Title: Drosophila melanogaster mRpL46 – 39S ribosomal protein L46, mitochondrial

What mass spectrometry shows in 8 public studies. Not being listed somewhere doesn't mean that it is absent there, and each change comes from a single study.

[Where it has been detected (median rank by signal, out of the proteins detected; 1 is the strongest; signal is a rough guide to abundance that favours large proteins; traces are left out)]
flight muscle — rank 540 of 2200 (1 study)
prepupa — rank 1600 of 6900 (1 study)
whole body — rank 1900 of 4900 (2 studies, 1400 to 2400)
larva — rank 2200 of 5100 (2 studies, 1100 to 3300)
testis — rank 2600 of 5700 (1 study)

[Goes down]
whole third instar Drosophila melanogaster larvae; POLγ exonuclease-deficient mtDNA mutator vs tamas wild-type control: 1.8× (n=4)

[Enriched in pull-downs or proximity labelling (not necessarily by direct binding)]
oligo-dT polyA+ RNA pull-downs from Drosophila S2 cells; formaldehyde crosslinked vs non-crosslinked: quantified only in FA (n=3)

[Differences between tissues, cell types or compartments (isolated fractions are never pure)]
Drosophila melanogaster; jump muscle vs flight muscle: 2.7× lower (n=2)